Title: Glyceraldehyde-3-phosphate dehydrogenase (GAPDH), Equus caballus

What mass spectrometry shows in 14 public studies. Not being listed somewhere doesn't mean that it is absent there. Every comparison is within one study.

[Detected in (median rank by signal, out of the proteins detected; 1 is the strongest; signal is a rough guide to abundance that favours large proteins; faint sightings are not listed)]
* left atrium: no. 12 of 3100 (3 studies, 5 to 15)
* right atrium: no. 22 of 3900 (2 studies, 14 to 29)
* right ventricle: no. 24 of 4600 (1 study)
* left ventricle: no. 23 of 3600 (2 studies, 14 to 32)
* uterine fluid: no. 10 of 360 (1 study)
* common digital extensor tendon: no. 36 of 3800 (1 study)
* deep digital flexor tendon: no. 37 of 3900 (1 study)
* superficial digital flexor tendon: no. 40 of 4600 (1 study)
* articular cartilage: no. 33 of 3000 (1 study)
* myofibroblasts: no. 35 of 3200 (1 study)
* endometrium: no. 29 of 2000 (1 study)
* dental pulp: no. 35 of 880 (1 study)
* yolk sac fluid: no. 31 of 660 (1 study)
* seminal plasma: no. 67 of 550 (1 study)
* synovial fluid: no. 85 of 420 (2 studies, 69 to 100)
* sperm: no. 130 of 200 (1 study)

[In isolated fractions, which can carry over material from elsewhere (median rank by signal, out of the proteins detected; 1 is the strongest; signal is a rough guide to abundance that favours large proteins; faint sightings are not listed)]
* endometrial mesenchymal stem cells, culture medium: no. 30 of 230 (1 study)
* superficial digital flexor tendon, fascicles: no. 41 of 230 (1 study)
* co-culture, culture medium: no. 70 of 600 (1 study)
* myofibroblasts, culture medium: no. 85 of 610 (1 study)
* synovial fluid, depleted of abundant proteins: no. 61 of 280 (1 study)
* superficial digital flexor tendon, interfascicular matrix: no. 74 of 370 (1 study)